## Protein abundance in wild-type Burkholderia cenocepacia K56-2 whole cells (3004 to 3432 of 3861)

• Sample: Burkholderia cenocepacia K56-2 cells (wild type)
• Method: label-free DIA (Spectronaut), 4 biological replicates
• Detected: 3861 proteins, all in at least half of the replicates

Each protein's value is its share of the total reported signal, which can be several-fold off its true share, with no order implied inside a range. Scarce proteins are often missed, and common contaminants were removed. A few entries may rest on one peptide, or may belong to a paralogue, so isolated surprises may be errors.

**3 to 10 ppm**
gene or accession,name
443592626,putative lipoprotein
443592722,transposase
443593887,"ribonuclease BN-like family protein, partial"
443597416,"plasmid stabilization system protein, RelE/ParE family"
443597955,LysR substrate binding domain protein
443598109,thioesterase family protein
443601088,"ABC transporter, permease protein"
443601770,putative lipoprotein
443602605,hypothetical protein BURCENK562V_0913
443605299,PF06074 family protein
argC,N-acetyl-gamma-glutamyl-phosphate reductase
B4E574,receptor family ligand-binding region
B4E588,Raf-like protein
B4E5G4,polyphosphate kinase 1
B4E5G6,Exported protein
B4E5T5,periplasmic binding protein and sugar binding domain of the LacI family protein
B4E5T8,2-dehydro-3-deoxygalactonokinase
B4E5Z1,ResB-like protein
B4E619,ABC transporter transmembrane region 2
B4E631,ABC-2 type transporter
B4E658,SnoaL-like domain protein
B4E671,response regulator receiver domain protein
B4E686,T6SS Phospholipase effector Tle1-like catalytic domain-containing protein
B4E687,transglycosylase SLT domain protein
B4E6C8,"glycosyltransferase, group 2 family protein"
B4E6I6,4Fe-4S dicluster domain protein
B4E6K7,catalase
B4E6L8,aerobic sulfatase maturase family protein
B4E6N3,flagellar biosynthetic protein FliP
B4E6P9,general secretion pathway protein K
B4E6V5,LysR substrate binding domain protein
B4E6V7,PF04237 family protein
B4E6Z3,KduI/IolB family protein
B4E706,"LysR substrate binding domain protein, partial"
B4E729,Exported protein
B4E795,general secretion pathway protein I
B4E7A5,tRNA U-34 5-methylaminomethyl-2-thiouridine biosynthesis protein MnmC
B4E7H1,"transporter, major facilitator family protein"
B4E7W3,GHKL domain protein
B4E7Y3,"transporter, major facilitator family protein"
B4E7Y7,"pyrimidine 5'-nucleotidase, partial"
B4E827,type II secretion system F domain protein
B4E851,N-acetylmuramoyl-L-alanine amidase
B4E856,Hypothetical phage protein
B4E862,phage late control protein D protein
B4E864,Phage tail length determination protein
B4E867,phage tail sheath protein
B4E874,Hypothetical phage protein
B4E890,"phage-associated protein, BcepMu gp16 family"
B4E8A9,Exported outer membrane porin protein
B4E8D0,"gram-negative pili assembly chaperone, N-terminal domain protein"
B4E8F4,alpha-ribazole phosphatase
B4E8H6,amino acid transporter
B4E8H7,response regulator receiver domain protein
B4E8K3,metallopeptidase family M24
B4E8K7,flagellar basal-body rod protein FlgB
B4E8L1,flagellar basal-body rod protein FlgF
B4E8M1,LysR substrate binding domain protein
B4E8P6,Uncharacterized protein
B4E8S0,nodulation ABC transporter NodI
B4E915,FAD dependent oxidoreductase
B4E923,"glutamine synthetase, catalytic domain protein"
B4E962,LysR substrate binding domain protein
B4E989,"ABC transporter, ATP-binding protein"
B4E992,periplasmic-binding protein
B4E9A1,amidohydrolase
B4E9E9,methyltransferase domain protein
B4E9F5,"ISPsy11, transposase OrfA"
B4E9H1,AMP-binding enzyme
B4E9H3,"methylated-DNA-[protein]-cysteine S-methyltransferase, DNA-binding domain protein"
B4E9J6,LysR substrate binding domain protein
B4E9Q7,LysR substrate binding domain protein
B4E9Q8,PF11142 family protein
B4E9Q9,lipoyl(octanoyl) transferase
B4E9Y8,LysR substrate binding domain protein
B4EA09,DNA-binding helix-turn-helix protein
B4EA10,carbon monoxide dehydrogenase subunit G CoxG
B4EA33,DNA-binding helix-turn-helix protein
B4EA51,redoxin
B4EA77,cytochrome C oxidase assembly protein CtaG/Cox11
B4EAB0,"RND transporter, Hydrophobe/Amphiphile Efflux-1 (HAE1)/Heavy Metal Efflux (HME) family, permease protein"
B4EAC1,"ABC transporter, permease protein"
B4EAD7,glycosyltransferase family 28 C-terminal domain protein
B4EAE0,Aminoglycoside phosphotransferase
B4EAE4,AsmA family protein
B4EAN9,radical SAM domain protein
B4EAT0,"transporter, CPA2 family"
B4EAX5,endonuclease/exonuclease/phosphatase family protein
B4EAX9,protein-L-isoaspartate O-methyltransferase
B4EB15,dolichyl-phosphate-mannose-protein mannosyltransferase
B4EB18,"glycosyltransferase, group 2 family protein"
B4EB24,NlpC/P60 family protein
B4EB74,PBP family protein
B4EBA6,Exported protein
B4EBF6,Uncharacterized protein
B4EBG8,"oxidoreductase, NAD-binding domain protein"
B4EBH6,LysR substrate binding domain protein
B4EBQ2,Uncharacterized protein
B4EBR8,FtsK/SpoIIIE family protein
B4EBS8,glucokinase
B4EBV4,MIP family channel protein
B4EBY2,"response regulator receiver domain protein, partial"
B4EC27,PF12098 family protein
B4EC66,putative 2'-5' RNA ligase
B4EC84,"transcriptional regulator, Sir2 family"
B4ECE0,putative epimerase/dehydratase WbiI
B4ECE3,"glycosyltransferase, group 2 domain protein"
B4ECJ1,LysR substrate binding domain protein
B4ECK3,Membrane protein
B4ECM4,RIP metalloprotease RseP
B4ECN3,protein-P-II uridylyltransferase
B4ECR2,"haloacid dehalogenase, type II"
B4ECS0,"ABC transporter, ATP-binding protein"
B4ECS8,acyltransferase
B4ECW7,DNA-binding helix-turn-helix protein
B4ECX1,"5,6-dimethylbenzimidazole synthase"
B4ECZ1,"ABC transporter, permease protein"
B4ECZ4,DNA-binding helix-turn-helix protein
B4ED52,"ABC transporter, solute-binding protein"
B4ED92,"peptidase, M50 family"
B4EDA4,alpha/beta hydrolase family protein
B4EDC8,"toxin-antitoxin system, toxin component, MazF family"
B4EDD2,cupin domain protein
B4EDF6,"IS66 family element, transposase"
B4EDJ8,flagellar transcriptional activator FlhD
B4EDK0,flagellar motor stator protein MotA
B4EDS0,Exported protein
B4EDW4,"acyl-CoA dehydrogenase, C-terminal domain protein"
B4EDZ3,Thioredoxin
B4EE12,cysteine-rich domain protein
B4EE29,"peptidase, S41 family"
B4EE64,3-demethylubiquinone-9 3-methyltransferase domain protein
B4EE66,flagellar biosynthesis protein FlhA
B4EEA7,Plasmid recombinase
B4EEB6,"ABC transporter, ATP-binding protein"
B4EEF4,LysR substrate binding domain protein
B4EEF5,agmatinase
B4EEG2,histone deacetylase family protein
B4EEG5,pyridoxal-phosphate dependent protein
B4EEG7,"transcriptional regulator, LysR family"
B4EEI3,"putative malonate decarboxylase, epsilon subunit"
B4EEN1,"transporter, MotA/TolQ/ExbB proton channel family protein"
B4EET9,"PF11227 family protein, partial"
B4EEU4,glutamate/aspartate transport system permease protein GltK
B4EEV3,"transporter, gluconate:H+ symporter family"
B4EEX1,cyn operon transcriptional activator CynR
B4EF01,"FAD linked oxidase, C-terminal domain protein"
B4EF10,TM helix domain protein
B4EF18,Pyridoxamine 5'-phosphate oxidase-like protein
B4EF19,DNA-binding helix-turn-helix protein
B4EF46,tetratricopeptide repeat protein
B4EF57,phage major tail tube protein
B4EF58,putative phage tail sheath protein
B4EF84,"transcriptional regulator, Sir2 family"
B4EFE3,LysR substrate binding domain protein
B4EFH5,"NAD(P)H quinone oxidoreductase, PIG3 family"
B4EFP2,Phage methyltransferase
B4EFP4,YqaJ-like viral recombinase domain protein
B4EFP6,Phage coiled coil domain protein
B4EFP9,Hypothetical phage protein
B4EFQ0,Hypothetical phage protein
B4EFQ1,Hypothetical phage protein
B4EFQ5,Hypothetical phage protein
B4EFV9,MarR family protein
B4EFW6,autotransporter-associated beta strand repeat (3 repeats)
B4EFX8,Exported protein
B4EFY2,methyltransferase domain protein
B4EG05,LysR substrate binding domain protein
B4EG14,FHA domain protein
B4EG16,"ribosomal natural product, BMA_0021 family"
B4EG27,Lipoprotein
B4EG32,PF09994 family protein
B4EG49,Hypothetical phage protein
B4EG58,mannosyl-glycoprotein endo-beta-N-acetylglucosaminidase
B4EG72,Phage transmembrane protein
B4EG74,Hypothetical phage protein
B4EG76,putative lipoprotein
B4EG93,putrescine-ornithine antiporter
B4EGC7,AMP-binding enzyme
B4EGF1,LysR substrate binding domain protein
B4EGG8,"2,2-dialkylglycine decarboxylase (pyruvate)"
B4EGH6,Histidine-specific methyltransferase SAM-dependent domain-containing protein
B4EGL5,MASE1 domain protein
B4EGL6,alpha/beta hydrolase family protein
B4EGQ1,FAD binding domain protein
B4EGR7,"protein-glutamate methylesterase CheB, partial"
B4EGU4,LysR substrate binding domain protein
B4EGU9,PIN domain protein
B4EGZ5,amidohydrolase family protein
B4EH00,"mandelate racemase/muconate lactonizing enzyme, C-terminal domain protein"
B4EH01,FAH family protein
B4EH03,DUF3331 domain-containing protein
B4EH08,4-hydroxybenzoyl-CoA thioesterase
B4EH35,"NAD(P)H quinone oxidoreductase, PIG3 family"
B4EH43,LysR substrate binding domain protein
B4EH64,histidine phosphatase superfamily (branch 2) domain protein
B4EH67,LysR substrate binding domain protein
B4EH79,receptor family ligand-binding region
B4EH85,fucose-binding lectin II
B4EH98,LysR substrate binding domain protein
B4EHA0,Hydrolase
B4EHA1,"amidase, hydantoinase/carbamoylase family"
B4EHB8,Uncharacterized protein
B4EHC2,PF07007 family protein
B4EHE5,dihydrodipicolinate synthetase family protein
B4EHF7,"peptidase, M28 family"
B4EHH3,V4R domain protein
B4EHK3,GHKL domain protein
B4EHN0,DNA-binding helix-turn-helix protein
B4EHR4,DNA-binding helix-turn-helix protein
B4EHR5,low molecular weight phosphotyrosine protein phosphatase
B4EHS6,"transporter, betaine/carnitine/choline family"
B4EHT0,SIS domain protein
B4EHT6,peptidase family T4
B4EHU2,DNA-binding helix-turn-helix protein
B4EHY3,sigma-54 interaction domain protein
B4EI19,Exported protein
B4EI21,Thiamine biosynthesis protein ThiS
B4EI31,Membrane protein
B4EI41,Exported protein
B4EI65,phosphopantetheine attachment domain protein
B4EI94,Uncharacterized protein
B4EID5,"transporter, CPA2 family"
B4EIE3,"4-hydroxyphenylacetate degradation bifunctional isomerase/decarboxylase, C-terminal subunit"
B4EIF2,gram-negative porin
B4EIH0,cysteine dioxygenase type I
B4EIH2,glycerophosphodiester phosphodiesterase family protein
B4EIH7,"transcriptional regulator, GntR family"
B4EIH8,LysR substrate binding domain protein
B4EIH9,KR domain protein
B4EIL4,"acetyltransferase, GNAT family"
B4EIM1,"transcriptional regulator, GntR family"
B4EIP7,LysR substrate binding domain protein
B4EIV8,Membrane protein
B4EIW1,Exported protein
B4EIY1,putative potassium channel protein
B4EIY8,KR domain protein
B4EIY9,DNA-binding helix-turn-helix protein
B4EJ03,"transcriptional regulator, LuxR family"
B4EJ05,peptidase family T4
B4EJ15,PF05853 family protein
B4EJ17,FCD domain protein
B4EJ20,"transcriptional regulator, IclR family, C-terminal domain protein"
B4EJ63,SnoaL-like domain protein
B4EJ65,5-dehydro-4-deoxyglucarate dehydratase
B4EJ91,LysR substrate binding domain protein
B4EJA7,"transcriptional regulator, AsnC family"
B4EJC4,"acetyltransferase, GNAT family"
B4EJC7,"acetyltransferase, GNAT family"
B4EJG6,heavy metal response regulator
B4EJH5,response regulator receiver domain protein
B4EJM4,plasmid replication region DNA-binding N-terminal domain protein
B4EJP1,gram-negative porin
B4EJP3,"cytochrome C, partial"
B4EJQ4,Exported protein
B4EJS7,KR domain protein
B4EJU2,"transcriptional regulator, TetR family"
B4EJW0,Uncharacterized protein
B4EJW1,TIGR01244 family protein
B4EJW8,LysR substrate binding domain protein
B4EJY1,"transcriptional regulator, AsnC family"
B4EK09,CsbD-like protein
B4EK20,LysR substrate binding domain protein
B4EK34,TonB-dependent receptor
B4EK57,putative TonB-dependent vitamin B12 receptor
B4EK58,HTH-type transcriptional regulator MT1864/Rv1816-like C-terminal domain-containing protein
B4EKA6,"lipoprotein, YaeC family"
B4EKA8,PF11065 family protein
B4EKC3,putative allantoin catabolism protein
B4EKD9,FR47-like protein
B4EKE2,Exported protein
B4EKH4,"transcriptional regulator, GntR family"
B4EKH8,alpha/beta hydrolase family protein
B4EKM4,diguanylate cyclase (GGDEF) domain protein
B4EKM8,cupin domain protein
B4EKT2,Short-chain dehydrogenase/reductase
B4EKT9,Nitrate transporter component
B4EKU0,uracil-DNA glycosylase family protein
B4EKU1,DNA-binding helix-turn-helix protein
B4EKV9,Medium/long-chain acyl-CoA thioesterase YigI
B4EKW8,"hydrolase, alpha/beta domain protein"
B4EKY4,sigma-54 interaction domain protein
B4EKZ7,"ABC transporter, substrate-binding protein, family 5"
B4EL11,"glutathione S-transferase, N-terminal domain protein"
B4EL12,"HAD hydrolase, family IA, variant 1"
B4EL27,peroxidase-like protein
B4EL39,response regulator receiver domain protein
B4EL56,MarR family protein
B4ELC4,DNA-binding protein
B4ELC5,LysR substrate binding domain protein
B4ELD2,"transporter, small conductance mechanosensitive ion channel MscS family protein"
B4ELD3,"transcriptional regulator, GntR family"
B4ELE7,"RNA polymerase sigma-70 factor, TIGR02957 family"
B4ELF3,KR domain protein
B4ELG9,"dihydrodipicolinate synthetase family protein, partial"
B4ELH0,class II aldolase/adducin N-terminal domain protein
B4ELH4,lysine-arginine-ornithine-binding periplasmic protein
B4ELH8,amidohydrolase family protein
B4ELK1,OsmC-like protein
B4ELK8,LysR substrate binding domain protein
B4ELM8,DNA-binding helix-turn-helix protein
B4ELM9,"acetyltransferase, GNAT family"
B4ELP2,PF11445 family protein
B4ELP3,flavin reductase
B4ELQ9,phosphotransferase enzyme family protein
B4ELU6,"oxidoreductase, aldo/keto reductase family protein"
B4ELV6,LysR substrate binding domain protein
B4ELW3,DNA 3'-5' helicase II
B4ELZ5,glycolate oxidase subunit GlcD
B4ELZ6,"glycolate oxidase, subunit GlcE"
B4EM16,GHKL domain protein
B4EM27,putative nucleotidyltransferase
B4EM34,cysteine desulfurase IscS
B4EM42,ATP--cob(I)alamin adenosyltransferase
B4EM55,Membrane protein
B4EM57,glycosyltransferase family 28 N-terminal domain protein
B4EM66,periplasmic binding protein and sugar binding domain of the LacI family protein
B4EM84,amidohydrolase family protein
B4EMA5,glyoxalase-like domain protein
B4EMB2,cupin domain protein
B4EMC3,Ser/Thr phosphatase domain protein
B4EMC4,LysR substrate binding domain protein
B4EML6,PF04286 family protein
B4EMM6,CheW-like protein
B4EMN0,Uncharacterized protein
B4EMN6,LysR substrate binding domain protein
B4EMR5,"transcriptional regulator, HxlR family"
B4EMT1,redox-sensitive transcriptional activator SoxR
B4EMU9,"oxidoreductase, FAD/FMN dependent"
B4EMV1,"phosphatidylinositol-specific phospholipase C, X domain protein"
B4EMX2,LysR substrate binding domain protein
B4EMX4,"transcriptional regulator, LysR family"
B4EMZ2,lysine-arginine-ornithine-binding periplasmic protein
B4EN13,PF12086 family protein
B4EN15,MarR family protein
B4EN16,putative membrane protein
B4EN23,pyridine nucleotide-disulfide oxidoreductase
B4EN42,response regulator receiver domain protein
B4EN81,molybdopterin-binding domain of aldehyde dehydrogenase protein
B4ENB0,TonB-dependent siderophore receptor
B4ENC0,LysR substrate binding domain protein
B4ENC1,FAH family protein
B4ENC8,"transcriptional regulator, LuxR family"
B4END1,succinate-semialdehyde dehydrogenase
B4END2,"transcriptional regulator, AsnC family"
B4ENF5,Exported protein
B4ENY4,response regulator receiver domain protein
B4EP09,"arabinose-binding domain of AraC transcription regulator, N-terminal domain protein, partial"
B4EP11,"HAD hydrolase, family IIB"
B4EP42,integrase core domain protein
B4EP62,"type VI secretion protein, VC_A0110 family"
B4EP73,DUF4240 domain-containing protein
B4EP80,"transcriptional regulator, TetR family"
B4EP93,"ABC transporter, quaternary amine uptake transporter family, substrate-binding protein"
B4EPB9,dihydropyrimidinase
B4EPE0,LysR substrate binding domain protein
B4EPH3,LysR substrate binding domain protein
B4EPM4,LysR substrate binding domain protein
B4EPP2,pentapeptide repeat protein
B4EPR3,PF07364 family protein
B4EPT2,LysR substrate binding domain protein
B4EPT5,LysR substrate binding domain protein
B4EPT6,cupin domain protein
B4EPU0,Uncharacterized protein
B4EPV6,cupin domain protein
B4EPW1,Uncharacterized protein
B4EQ16,protein ChrB
B4EQ20,DJ-1/PfpI family protein
B4EQ23,LysR substrate binding domain protein
B4EQ42,"ABC transporter, substrate-binding protein, family 3"
B4EQA4,"transcriptional regulator, MerR family"
B4EQB8,"acyl-CoA dehydrogenase, C-terminal domain protein"
B4EQD5,"transcriptional regulator, TetR family"
B4EQM3,Amidohydrolase family protein
B4EQQ2,Uncharacterized protein
BCAL0013,LysR family regulatory protein
BCAL0055,Putative heavy metal resistance membrane ATPase
BCAL0061,LysR family regulatory protein
BCAL0185,LysR family regulatory protein
BCAL0529,Flagellar hook-length control protein-like C-terminal domain-containing protein
BCAL0551,Allophanate hydrolase subunit 2
BCAL0963,"Metallo peptidase, subfamily M48B"
BCAL1048,Putative hydrolase
BCAL1119,Uncharacterized protein
BCAL1317,Putative phage integrase
BCAL1359,Type VI secretion system tip protein VgrG
BCAL1371,Putative TonB-dependent siderophore receptor
BCAL1392,Cellulose biosynthesis protein BcsE
BCAL1570,Hypothetical phage protein
BCAL1813,Multidrug efflux system outer membrane protein
BCAL1972,Peptidase S1 domain-containing protein
BCAL2969,Hypothetical phage protein
BCAL3079,Uncharacterized protein
BCAL3313,Putative membrane protein
BCAL3348a,Putative exported protein
BCAM0073,FAH family protein
BCAM0275a,Lipoprotein
BCAM0289,"Two-component regulatory system, sensor kinase protein"
BCAM0526,Pyridoxamine 5'-phosphate oxidase family protein
BCAM0578,Putative hydantoinase/oxoprolinase family protein
BCAM0952,ABC transporter ATP-binding protein
BCAM1029,Hypothetical phage protein
BCAM1059,Putative phage DNA binding protein
BCAM1303,LysR family regulatory protein
BCAM1504,Putative sigma-54 interacting transcriptional regulator
BCAM1699,GntR family regulatory protein
BCAM1921,Putative phage membrane protein
BCAM2197,AraC family regulatory protein
BCAM2710,Putative acetyl-CoA synthetase
BCAM2795,SMP-30/Gluconolactonase/LRE-like region domain-containing protein
BCAS0014,Outer membrane efflux protein
BCAS0022,Putative MmgE/Prp family protein
BCAS0663,RHS-family protein
BCAS0686,Uncharacterized protein
BceJ2315_22780,UPF0246 protein BceJ2315_22780
bioB,Biotin synthase
bioD,ATP-dependent dethiobiotin synthetase BioD
bioF,8-amino-7-oxononanoate synthase
cbiD,Cobalt-precorrin-5B C(1)-methyltransferase
dnaG,DNA primase
flgN,Flagella synthesis protein FlgN
hcaG,Putative chlorogenate esterase
lgt,Phosphatidylglycerol--prolipoprotein diacylglyceryl transferase
nbaC,"3-hydroxyanthranilate 3,4-dioxygenase"
nuoH,NADH-quinone oxidoreductase subunit H
nuoK,NADH-quinone oxidoreductase subunit K
phaG,Putative (R)-3-hydroxydecanoyl-ACP:CoA transacylase
rnhB,Ribonuclease HII
xerC,Tyrosine recombinase XerC